== Felis catus SRSF1 (RRM domain-containing protein) ==

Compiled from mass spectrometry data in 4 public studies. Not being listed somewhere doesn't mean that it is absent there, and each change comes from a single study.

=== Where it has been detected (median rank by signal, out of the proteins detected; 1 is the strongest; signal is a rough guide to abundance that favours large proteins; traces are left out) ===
* oocytes — #460 of 3200 (1 study)
* connective tissue — #700 of 1800 (1 study)
* renal medulla — #1100 of 2400 (1 study)
* brain — #840 of 1300 (1 study)
* renal cortex — #1200 of 2600 (1 study)
* skeletal muscle — #1400 of 2100 (1 study)